# Escherichia coli pspF – Psp operon transcriptional activator [P37344]

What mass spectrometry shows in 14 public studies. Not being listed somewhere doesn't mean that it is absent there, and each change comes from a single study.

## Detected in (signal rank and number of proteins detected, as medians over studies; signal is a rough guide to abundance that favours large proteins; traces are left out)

* cultured cells (Escherichia coli with Escherichia phage hildybeyeler)	rank 1300 of 2400 (1 study)
* cultured cells	rank 1500 of 2400 (8 studies, middle half 1400 to 1700)
* biofilm	rank 1500 of 2400 (1 study)
* cultured cells (Escherichia coli with Escherichia virus T7)	rank 1800 of 2700 (1 study)

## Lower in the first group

* Escherichia coli W3110 Δrha cells carrying a rhamnose-inducible expression vector, grown in LB; periplasmic hGH production (OmpA signal peptide) vs empty vector: quantified only in empty vector (n=3)
* Escherichia coli ATCC 25922 cells grown in LB to early stationary phase; corramycin (0.125x MIC) vs DMSO: 1.6x (n=4)

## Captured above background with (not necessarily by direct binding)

* soluble lysate of Escherichia coli on Ni-NTA columns; Resc4 pull-down vs column without bait: quantified only in Resc4 bait (n=2)